## TG 14:0_16:0_17:1

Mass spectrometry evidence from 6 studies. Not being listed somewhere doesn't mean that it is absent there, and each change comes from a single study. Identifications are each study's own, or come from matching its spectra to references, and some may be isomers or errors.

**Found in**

- subcutaneous adipose tissue (Homo sapiens); 1 study
- visceral adipose tissue (Homo sapiens); 1 study
- HCT116 spheroids (Homo sapiens); 1 study
- HT-29 spheroids (Homo sapiens); 1 study
- MIA PaCa-2 cells (Homo sapiens); 1 study
- PANC-1 cells (Homo sapiens); 1 study
- Hep3B cells (Homo sapiens); 1 study
- white adipose tissue (Homo sapiens); 1 study
- CD8+ T cells (Mus musculus); 1 study

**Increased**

- obese vs lean, subcutaneous depot — subcutaneous white adipose tissue pools from humans — 2.3x (n=3)
- obese vs lean, visceral depot — visceral white adipose tissue pools from humans — 6.3x (n=3)